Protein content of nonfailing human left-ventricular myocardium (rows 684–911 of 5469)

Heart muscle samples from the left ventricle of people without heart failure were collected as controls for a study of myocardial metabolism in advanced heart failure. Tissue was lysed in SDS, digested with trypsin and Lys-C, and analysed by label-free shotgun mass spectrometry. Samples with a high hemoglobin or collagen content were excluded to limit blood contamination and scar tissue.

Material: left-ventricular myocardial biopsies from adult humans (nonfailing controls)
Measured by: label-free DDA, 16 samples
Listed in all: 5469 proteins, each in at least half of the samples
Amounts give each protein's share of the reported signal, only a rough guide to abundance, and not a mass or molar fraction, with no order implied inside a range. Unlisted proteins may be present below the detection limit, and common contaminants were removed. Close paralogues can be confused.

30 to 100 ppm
Mth938 domain-containing protein (AAMDC)
4-aminobutyrate aminotransferase, mitochondrial (ABAT)
Acyl-coenzyme A thioesterase 13 (ACOT13)
Fatty acid CoA ligase Acsl3 (ACSL3)
Alpha-centractin (ACTR1A)
Agrin (AGRN)
Angiotensinogen (AGT)
Delta-aminolevulinic acid dehydratase (ALAD)
Aldehyde dehydrogenase 1A1 (ALDH1A1)
Aldehyde dehydrogenase X, mitochondrial (ALDH1B1)
Annexin A3 (ANXA3)
AP-2 complex subunit alpha-1 (AP2A1)
AP-2 complex subunit beta (AP2B1)
ADP-ribosylation factor 4 (ARF4)
Rho GDP-dissociation inhibitor 1 (ARHGDIA)
Actin-related protein 2/3 complex subunit 4 (ARPC4)
Serine-protein kinase ATM (ATM)
Sodium/potassium-transporting ATPase subunit alpha-3 (ATP1A3)
Plasma membrane calcium-transporting ATPase 4 (ATP2B4)
Methylglutaconyl-CoA hydratase, mitochondrial (AUH)
2-oxoisovalerate dehydrogenase subunit beta, mitochondrial (BCKDHB)
Bcl-2-like protein 13 (BCL2L13)
Serine hydrolase BPHL (BPHL)
Basigin (BSG)
eIF5-mimic protein 1 (BZW2)
Voltage-dependent calcium channel subunit alpha-2/delta-1 (CACNA2D1)
Caldesmon (CALD1)
Calumenin (CALU)
Cullin-associated NEDD8-dissociated protein 1 (CAND1)
Cullin-associated NEDD8-dissociated protein 2 (CAND2)
Adenylyl cyclase-associated protein 1 (CAP1)
Adenylyl cyclase-associated protein 2 (CAP2)
Calpain-2 catalytic subunit (CAPN2)
Calpastatin (CAST)
Catalase (CAT)
T-complex protein 1 subunit epsilon (CCT5)
T-complex protein 1 subunit eta (CCT7)
Carboxymethylenebutenolidase homolog (CMBL)
Cardiomyopathy-associated protein 5 (CMYA5)
Collagen alpha-1(XVIII) chain (COL18A1)
Collagen alpha-1(I) chain (COL1A1)
Coatomer subunit alpha (COPA)
COP9 signalosome complex subunit 3 (COPS3)
Ubiquinone biosynthesis O-methyltransferase, mitochondrial (COQ3)
Cytochrome c oxidase subunit 7A2-like, mitochondrial (COX7A2L)
Mast cell carboxypeptidase A (CPA3)
Cathepsin B (CTSB)
Cullin-5 (CUL5)
Small ribosomal subunit protein mS29 (DAP3)
Aspartate--tRNA ligase, mitochondrial (DARS2)
DNA damage-binding protein 1 (DDB1)
Dolichyl-diphosphooligosaccharide--protein glycosyltransferase 48 kDa subunit (DDOST)
Spliceosome RNA helicase DDX39B (DDX39B)
ATP-dependent RNA helicase DDX3X (DDX3X)
Dehydrogenase/reductase SDR family member 7B (DHRS7B)
DnaJ homolog subfamily C member 13 (DNAJC13)
Dynamin-2 (DNM2)
Aspartyl aminopeptidase (DNPEP)
Dystrobrevin alpha (DTNA)
Cytoplasmic dynein 1 light intermediate chain 1 (DYNC1LI1)
Dynein light chain roadblock-type 1 (DYNLRB1)
Eukaryotic translation initiation factor 4H (EIF4H)
Eukaryotic translation initiation factor 5A-1 (EIF5A/EIF5AL1)
Bifunctional glutamate/proline--tRNA ligase (EPRS1)
Endoplasmic reticulum resident protein 29 (ERP29)
Extended synaptotagmin-1 (ESYT1)
Coagulation factor XIII A chain (F13A1)
Coagulation factor IX (F9)
Oxaloacetate tautomerase FAHD2A, mitochondrial (FAHD2A)
Phenylalanine--tRNA ligase beta subunit (FARSB)
Flotillin-2 (FLOT2)
FUN14 domain-containing protein 2 (FUNDC2)
Glycine--tRNA ligase (GARS1)
Glutamate--cysteine ligase regulatory subunit (GCLM)
Gap junction alpha-1 protein (GJA1)
Lactoylglutathione lyase (GLO1)
Guanine nucleotide-binding protein subunit alpha-11 (GNA11)
Guanine nucleotide-binding protein G(i) subunit alpha-2 (GNAI2)
Guanine nucleotide-binding protein G(I)/G(S)/G(T) subunit beta-2 (GNB2)
Glycerol-3-phosphate dehydrogenase, mitochondrial (GPD2)
Transmembrane glycoprotein NMB (GPNMB)
Alanine aminotransferase 1 (GPT)
Glutathione peroxidase 1 (GPX1)
Glutathione S-transferase theta-1 (GSTT1)
Histone H2A.V (H2AZ2/H2AZ1)
Hemoglobin subunit delta (HBD)
HIG1 domain family member 2A, mitochondrial (HIGD2A)
Hydroxymethylglutaryl-CoA lyase, mitochondrial (HMGCL)
Heterogeneous nuclear ribonucleoprotein D0 (HNRNPD)
Heterogeneous nuclear ribonucleoprotein H (HNRNPH1)
Heterogeneous nuclear ribonucleoprotein U (HNRNPU)
Haptoglobin (HP)
Heterochromatin protein 1-binding protein 3 (HP1BP3)
Hypoxia up-regulated protein 1 (HYOU1)
Huntingtin-interacting protein K (HYPK)
Isoamyl acetate-hydrolyzing esterase 1 homolog (IAH1)
Isocitrate dehydrogenase [NADP] cytoplasmic (IDH1)
Immunoglobulin heavy constant alpha 1 (IGHA1)
Interleukin enhancer-binding factor 3 (ILF3)
Inositol monophosphatase 1 (IMPA1)
Inter-alpha-trypsin inhibitor heavy chain H2 (ITIH2)
Inter-alpha-trypsin inhibitor heavy chain H4 (ITIH4)
Katanin p60 ATPase-containing subunit A-like 2 (KATNAL2)
L-2-hydroxyglutarate dehydrogenase, mitochondrial (L2HGDH)
Glutathione S-transferase LANCL1 (LANCL1)
Probable D-lactate dehydrogenase, mitochondrial (LDHD)
LIM and cysteine-rich domains protein 1 (LMCD1)
Lamin-B2 (LMNB2)
Leiomodin-2 (LMOD2)
Lipoma-preferred partner (LPP)
Acyl-protein thioesterase 1 (LYPLA1)
ADP-ribose glycohydrolase MACROD1 (MACROD1)
Microtubule-associated protein 1B (MAP1B)
NADP-dependent malic enzyme, mitochondrial (ME3)
Mitofusin-2 (MFN2)
Macrophage migration inhibitory factor (MIF)
Muscular LMNA interacting protein (MLIP)
Mannose-6-phosphate isomerase (MPI)
3-mercaptopyruvate sulfurtransferase (MPST)
Cytochrome b (MT-CYB)
Major vault protein (MVP)
Myosin-14 (MYH14)
Myosin-3 (MYH3)
Myosin-7B (MYH7B)
Myosin regulatory light chain 2, atrial isoform (MYL7)
Unconventional myosin-IXb (MYO9B)
Nucleosome assembly protein 1-like 1 (NAP1L1)
Acyl carrier protein (NDUFAB1)
NADH dehydrogenase [ubiquinone] 1 beta subcomplex subunit 5, mitochondrial (NDUFB5)
NADH dehydrogenase [ubiquinone] flavoprotein 3, mitochondrial (NDUFV3)
Nexilin (NEXN)
Cysteine desulfurase (NFS1)
NHL repeat-containing protein 2 (NHLRC2)
Polynucleotide 5'-hydroxyl-kinase NOL9 (NOL9)
Nucleobindin-2 (NUCB2)
OCIA domain-containing protein 1 (OCIAD1)
Proliferation-associated protein 2G4 (PA2G4)
Polyadenylate-binding protein 4 (PABPC4)
Palmdelphin (PALMD)
Alpha-parvin (PARVA)
Poly(rC)-binding protein 2 (PCBP2)
Protocadherin-12 (PCDH12)
[Pyruvate dehydrogenase (acetyl-transferring)] kinase isozyme 4, mitochondrial (PDK4)
[Pyruvate dehydrogenase [acetyl-transferring]]-phosphatase 1, mitochondrial (PDP1)
Phosphoglycerate mutase 1 (PGAM1)
6-phosphogluconate dehydrogenase, decarboxylating (PGD)
Presequence protease, mitochondrial (PITRM1)
Plasminogen receptor (KT) (PLGRKT)
Plastin-3 (PLS3)
Polyribonucleotide nucleotidyltransferase 1, mitochondrial (PNPT1)
Putative beta-actin-like protein 3 (POTEKP)
Inorganic pyrophosphatase (PPA1)
Peptidyl-prolyl cis-trans isomerase B (PPIB)
Protein phosphatase 1 regulatory subunit 12B (PPP1R12B)
Protein phosphatase 1 regulatory subunit 7 (PPP1R7)
Prolyl endopeptidase (PREP)
Glucosidase 2 subunit beta (PRKCSH)
Proteasome subunit alpha type-5 (PSMA5)
Proteasome subunit beta type-3 (PSMB3)
26S proteasome regulatory subunit 7 (PSMC2)
26S proteasome regulatory subunit 8 (PSMC5)
26S proteasome non-ATPase regulatory subunit 1 (PSMD1)
26S proteasome non-ATPase regulatory subunit 11 (PSMD11)
26S proteasome non-ATPase regulatory subunit 3 (PSMD3)
26S proteasome non-ATPase regulatory subunit 8 (PSMD8)
Proteasome activator complex subunit 2 (PSME2)
Ras-related protein Rab-11B (RAB11B)
Ras-related protein Rab-5B (RAB5B)
Ras-related protein Rab-6A (RAB6A)
UV excision repair protein RAD23 homolog B (RAD23B)
Receptor expression-enhancing protein 5 (REEP5)
Regulator of microtubule dynamics protein 1 (RMDN1)
Large ribosomal subunit protein uL5 (RPL11)
Large ribosomal subunit protein uL11 (RPL12)
Large ribosomal subunit protein eL18 (RPL18)
Large ribosomal subunit protein uL15 (RPL27A)
Large ribosomal subunit protein uL18 (RPL5)
Large ribosomal subunit protein eL6 (RPL6)
Large ribosomal subunit protein eL8 (RPL7A)
Small ribosomal subunit protein eS10 (RPS10-NUDT3)
Small ribosomal subunit protein eS19 (RPS19)
Small ribosomal subunit protein uS10 (RPS20)
Small ribosomal subunit protein eS25 (RPS25)
Small ribosomal subunit protein eS7 (RPS7)
Reticulon-4 (RTN4)
Protein S100-A13 (S100A13)
Serine--tRNA ligase, cytoplasmic (SARS1)
Serine--tRNA ligase, mitochondrial (SARS2)
Septin-2 (SEPTIN2)
Septin-7 (SEPTIN7)
Leukocyte elastase inhibitor (SERPINB1)
Serpin H1 (SERPINH1)
Splicing factor, proline- and glutamine-rich (SFPQ)
NAD-dependent protein deacetylase sirtuin-3, mitochondrial (SIRT3)
NAD-dependent protein deacylase sirtuin-5, mitochondrial (SIRT5)
Mitochondrial adenyl nucleotide antiporter SLC25A24 (SLC25A24)
Long-chain fatty acid transport protein 6 (SLC27A6)
Staphylococcal nuclease domain-containing protein 1 (SND1)
Striated muscle preferentially expressed protein kinase (SPEG)
Signal transducer and activator of transcription 3 (STAT3)
Sulfite oxidase, mitochondrial (SUOX)
Transaldolase (TALDO1)
Thrombospondin-1 (THBS1)
Thrombospondin-4 (THBS4)
Mitochondrial import inner membrane translocase subunit Tim13 (TIMM13)
Tight junction protein 1 (TJP1)
Transmembrane protein 143 (TMEM143)
Transmembrane protein 14C (TMEM14C)
Thymosin beta-4 (TMSB4X)
Thioredoxin-related transmembrane protein 4 (TMX4)
Mitochondrial import receptor subunit TOM22 homolog (TOMM22)
Mitochondrial import receptor subunit TOM70 (TOMM70)
Tumor protein D54 (TPD52L2)
Transthyretin (TTR)
Tubulin alpha-8 chain (TUBA8)
Tubulin beta-6 chain (TUBB6)
Thioredoxin reductase 1, cytoplasmic (TXNRD1)
Ubiquitin-conjugating enzyme E2 variant 1 (UBE2V1)
Ubiquitin-fold modifier 1 (UFM1)
UDP-glucose:glycoprotein glucosyltransferase 1 (UGGT1)
Ubiquitin carboxyl-terminal hydrolase 15 (USP15)
Vesicle-associated membrane protein-associated protein A (VAPA)
Vesicle-associated membrane protein-associated protein B/C (VAPB)
Vacuolar protein sorting-associated protein 35 (VPS35)
Xaa-Pro aminopeptidase 1 (XPNPEP1)
Exportin-1 (XPO1)
14-3-3 protein beta/alpha (YWHAB)
14-3-3 protein theta (YWHAQ)